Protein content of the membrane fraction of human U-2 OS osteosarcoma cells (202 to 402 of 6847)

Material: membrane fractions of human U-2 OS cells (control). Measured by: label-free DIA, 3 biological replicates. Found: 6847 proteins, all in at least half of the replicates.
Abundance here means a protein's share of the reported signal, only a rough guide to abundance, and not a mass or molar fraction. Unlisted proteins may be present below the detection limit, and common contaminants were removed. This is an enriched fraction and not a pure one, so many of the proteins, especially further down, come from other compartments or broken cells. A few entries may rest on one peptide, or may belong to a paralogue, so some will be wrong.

| Rank | Symbol | Abundance (%) |
| --- | --- | --- |
| 202 | TXNDC12 | 0.078 |
| 203 | LAMP1 | 0.078 |
| 204 | RPL13 | 0.077 |
| 205 | PTBP1 | 0.077 |
| 206 | KRT18 | 0.077 |
| 207 | B2M | 0.077 |
| 208 | L2HGDH | 0.076 |
| 209 | HINT2 | 0.076 |
| 210 | TPM2 | 0.076 |
| 211 | SYNCRIP | 0.076 |
| 212 | ALDH18A1 | 0.076 |
| 213 | RPL18 | 0.076 |
| 214 | ALDH2 | 0.076 |
| 215 | RCN2 | 0.075 |
| 216 | ERP44 | 0.075 |
| 217 | CLU | 0.075 |
| 218 | NME1 | 0.075 |
| 219 | HNRNPF | 0.075 |
| 220 | NSDHL | 0.075 |
| 221 | DLAT | 0.075 |
| 222 | DERL1 | 0.075 |
| 223 | RPL31 | 0.075 |
| 224 | RTN4 | 0.074 |
| 225 | RPS10 | 0.074 |
| 226 | HNRNPC | 0.074 |
| 227 | CTNNA1 | 0.074 |
| 228 | CD44 | 0.074 |
| 229 | HSD17B10 | 0.074 |
| 230 | CCT8 | 0.073 |
| 231 | GNB4 | 0.072 |
| 232 | GRPEL1 | 0.072 |
| 233 | SNRPB | 0.072 |
| 234 | SLC2A1 | 0.071 |
| 235 | TOMM70 | 0.071 |
| 236 | RPS19 | 0.071 |
| 237 | PGRMC1 | 0.071 |
| 238 | DBN1 | 0.071 |
| 239 | C8orf82 | 0.07 |
| 240 | RPL6 | 0.07 |
| 241 | CNN3 | 0.069 |
| 242 | SOD2 | 0.068 |
| 243 | HNRNPU | 0.068 |
| 244 | TUFM | 0.068 |
| 245 | NOLC1 | 0.068 |
| 246 | DHX15 | 0.068 |
| 247 | DDX21 | 0.068 |
| 248 | PHGDH | 0.067 |
| 249 | H2BC1 | 0.067 |
| 250 | CCT3 | 0.067 |
| 251 | RPL30 | 0.067 |
| 252 | MYL12B/MYL12A | 0.067 |
| 253 | NPC2 | 0.067 |
| 254 | HACD3 | 0.067 |
| 255 | GCN1 | 0.066 |
| 256 | MTHFD1L | 0.065 |
| 257 | FIS1 | 0.065 |
| 258 | SUCLG2 | 0.065 |
| 259 | OCIAD2 | 0.065 |
| 260 | RPS8 | 0.065 |
| 261 | NDUFA4 | 0.065 |
| 262 | LYN | 0.064 |
| 263 | PROCR | 0.064 |
| 264 | MT-CO2 | 0.063 |
| 265 | THOC3 | 0.063 |
| 266 | PGRMC2 | 0.063 |
| 267 | RALB | 0.063 |
| 268 | GPD2 | 0.063 |
| 269 | RPS3 | 0.062 |
| 270 | PRKDC | 0.062 |
| 271 | SLC25A3 | 0.062 |
| 272 | MRC2 | 0.062 |
| 273 | ACOT1 | 0.062 |
| 274 | NFU1 | 0.061 |
| 275 | ATP5F1C | 0.06 |
| 276 | RCN3 | 0.06 |
| 277 | NDUFV2 | 0.06 |
| 278 | ATP1A1 | 0.06 |
| 279 | SCARB2 | 0.06 |
| 280 | RAB14 | 0.059 |
| 281 | UGGT1 | 0.059 |
| 282 | CCT7 | 0.059 |
| 283 | STT3A | 0.059 |
| 284 | COX7A2 | 0.059 |
| 285 | TMEM43 | 0.059 |
| 286 | ALYREF | 0.059 |
| 287 | RAB31 | 0.059 |
| 288 | NEXN | 0.059 |
| 289 | FSTL1 | 0.058 |
| 290 | RPL27A | 0.058 |
| 291 | DDX3X | 0.058 |
| 292 | EIF4A1 | 0.058 |
| 293 | SCRIB | 0.058 |
| 294 | SSR1 | 0.057 |
| 295 | LSS | 0.057 |
| 296 | HIBADH | 0.057 |
| 297 | KPNA2 | 0.057 |
| 298 | RPS16 | 0.057 |
| 299 | H2BC12/H2BC12L/H2BC5/… | 0.057 |
| 300 | MTHFD2 | 0.057 |
| 301 | SSR3 | 0.057 |
| 302 | RPSA | 0.057 |
| 303 | SRP14 | 0.056 |
| 304 | DNAJB11 | 0.056 |
| 305 | CYC1 | 0.056 |
| 306 | MRPS9 | 0.056 |
| 307 | GOLT1B | 0.056 |
| 308 | PHB2 | 0.055 |
| 309 | PHB1 | 0.055 |
| 310 | AP2B1 | 0.055 |
| 311 | CYP51A1 | 0.055 |
| 312 | RPS4X | 0.054 |
| 313 | NCL | 0.054 |
| 314 | MRPS35 | 0.054 |
| 315 | SNRNP200 | 0.054 |
| 316 | PCK2 | 0.054 |
| 317 | LAMTOR3 | 0.054 |
| 318 | ARF4 | 0.053 |
| 319 | LNPEP | 0.053 |
| 320 | SCP2 | 0.053 |
| 321 | HNRNPDL | 0.053 |
| 322 | HSPB1 | 0.052 |
| 323 | RAB21 | 0.052 |
| 324 | CCT6A | 0.052 |
| 325 | PLOD1 | 0.052 |
| 326 | NAPA | 0.052 |
| 327 | SLC29A1 | 0.051 |
| 328 | PGD | 0.051 |
| 329 | S100A10 | 0.051 |
| 330 | RBBP5 | 0.051 |
| 331 | CCT5 | 0.051 |
| 332 | PPP1CB | 0.051 |
| 333 | NES | 0.05 |
| 334 | SFPQ | 0.05 |
| 335 | ATP5MF | 0.05 |
| 336 | PYCR2 | 0.05 |
| 337 | FLNC | 0.05 |
| 338 | PDE12 | 0.05 |
| 339 | SRSF3 | 0.05 |
| 340 | MRPL12 | 0.05 |
| 341 | CKAP4 | 0.05 |
| 342 | NME2 | 0.05 |
| 343 | IARS2 | 0.049 |
| 344 | TMEM109 | 0.049 |
| 345 | SEC23B | 0.049 |
| 346 | SAFB2 | 0.049 |
| 347 | FKBP2 | 0.049 |
| 348 | AK3 | 0.049 |
| 349 | ARL8B | 0.049 |
| 350 | EPHX1 | 0.049 |
| 351 | SYPL1 | 0.049 |
| 352 | RPS3A | 0.048 |
| 353 | SEC61G | 0.048 |
| 354 | RANBP1 | 0.048 |
| 355 | NUP155 | 0.047 |
| 356 | NUMA1 | 0.047 |
| 357 | EPB41L2 | 0.047 |
| 358 | TPI1 | 0.047 |
| 359 | PKM | 0.047 |
| 360 | HAS1 | 0.047 |
| 361 | CYRIB | 0.047 |
| 362 | TMEM33 | 0.047 |
| 363 | UQCRFS1 | 0.047 |
| 364 | COX4I1 | 0.047 |
| 365 | SPTBN1 | 0.047 |
| 366 | ABHD10 | 0.047 |
| 367 | EIF5A | 0.047 |
| 368 | FUBP1 | 0.047 |
| 369 | SRSF1 | 0.046 |
| 370 | RPL14 | 0.046 |
| 371 | TK1 | 0.046 |
| 372 | MOGS | 0.046 |
| 373 | POR | 0.046 |
| 374 | RPL9 | 0.046 |
| 375 | POFUT1 | 0.046 |
| 376 | UQCRC2 | 0.046 |
| 377 | TENT4B | 0.046 |
| 378 | XRCC6 | 0.045 |
| 379 | DECR1 | 0.045 |
| 380 | RPS12 | 0.045 |
| 381 | KHDRBS1 | 0.045 |
| 382 | CNN2 | 0.045 |
| 383 | PGAM1 | 0.045 |
| 384 | TCP1 | 0.045 |
| 385 | SEC11A | 0.045 |
| 386 | TEX10 | 0.045 |
| 387 | GARS1 | 0.045 |
| 388 | IDH2 | 0.045 |
| 389 | PMPCA | 0.044 |
| 390 | RBBP7 | 0.044 |
| 391 | HNRNPL | 0.044 |
| 392 | OXCT1 | 0.044 |
| 393 | RPL7A | 0.044 |
| 394 | ILF2 | 0.044 |
| 395 | TKT | 0.044 |
| 396 | TRAP1 | 0.044 |
| 397 | DDX18 | 0.044 |
| 398 | PCYOX1 | 0.044 |
| 399 | TPBG | 0.043 |
| 400 | RPL11 | 0.043 |
| 401 | RAC2 | 0.043 |
| 402 | COMT | 0.043 |